At2g38465, Expressed protein, Arabidopsis thaliana [Q8S8P4]

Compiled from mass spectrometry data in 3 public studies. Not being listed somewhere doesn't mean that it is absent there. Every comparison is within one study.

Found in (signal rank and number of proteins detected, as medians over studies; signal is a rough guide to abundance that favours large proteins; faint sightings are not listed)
- dry seed [rank 580 of 2800 (1 study)]
- seed [rank 1600 of 7800 (1 study)]

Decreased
- seeds of Arabidopsis thaliana accession Col-0; imbibed (48 h) vs freshly harvested seeds, polysomal fraction: 11× (n=3)
- seeds of Arabidopsis thaliana accession Cvi-0; imbibed (48 h) vs after-ripened seeds, monosomal fraction: 6.3× (n=3)